== mutY – Adenine DNA glycosylase in Escherichia coli ==

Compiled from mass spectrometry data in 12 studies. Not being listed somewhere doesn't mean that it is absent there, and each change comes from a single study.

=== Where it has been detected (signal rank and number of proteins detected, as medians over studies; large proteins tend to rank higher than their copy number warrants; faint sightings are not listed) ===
  cultured cells (Escherichia coli with Escherichia virus T7) | rank 1300 of 2700 (1 study)
  cultured cells | rank 1600 of 2500 (8 studies, middle half 1400 to 1600)
  biofilm | rank 1800 of 2500 (1 study)

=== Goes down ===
  exponential phase vs lag phase [Escherichia coli K-12 DH5α cells grown in M9LB medium]: 1.8x (n=3)
  Resc4 expression vs natural metC expression [soluble fraction of E. coli delta metC cells grown in minimal medium to stationary phase]: 1.5x (n=3)